== Metabolites identified in pooled tissues of Astragalus membranaceus ==

Astragalus membranaceus (Mongolian milkvetch) is a legume whose root is a staple of traditional Chinese medicine. It is known for isoflavonoids, cycloartane-type saponins (the astragalosides) and polysaccharides. Extracts from several plant tissues were analysed by liquid chromatography with tandem mass spectrometry, and compounds were named by matching their fragment spectra to reference libraries.

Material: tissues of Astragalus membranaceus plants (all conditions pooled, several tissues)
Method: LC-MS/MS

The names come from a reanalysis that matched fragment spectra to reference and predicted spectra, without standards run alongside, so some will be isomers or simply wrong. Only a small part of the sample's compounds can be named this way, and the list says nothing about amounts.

3-O-Feruloylquinic acid
3-O-Methylquercetin
4-Oxododecanedioic acid
4-p-Coumaroylquinic acid
5'-Methylthioadenosine
Adenine
Ala-Phe
Asparaginyl-phenylalanine
Azelaic acid
Caffeoylquinic acid
Chlorogenic acid
Citric acid
Cryptochlorogenic acid
Deoxyguanosine
Eucomic acid
Feruloyltyramine
Glu-Val-Phe
Histidyl-tryptophan
Indole-3-acetyl-aspartic acid
Jasmonic acid
Malic acid
Met-Phe
Methionine
N-Acetyltryptophan
N-Formylkynurenine
N6-Succinyladenosine
N6-Threonylcarbamoyladenosine
Odoratin
Pantothenic acid
Phenylacetylaspartic acid
Phenylalanine
Pinoresinol
Riboflavin
S-Adenosylmethionine
S-Methylmethionine
Sinapic acid
Spermine
Suberic acid
Trp-Phe
Tryptophan
Tyrosyl-Valine
Valylphenylalanine

Hydroxycinnamic acid esters of quinic acid are well represented, including chlorogenic, cryptochlorogenic, feruloylquinic and coumaroylquinic acids, alongside the flavonoids 3-O-methylquercetin and odoratin. Plant hormone metabolism shows up as jasmonic acid and the auxin conjugate indole-3-acetyl-aspartic acid. The signature astragalosides and the isoflavones calycosin and formononetin were not detected in this library-matched list, so it should not be read as a full profile of the plant's specialised metabolites.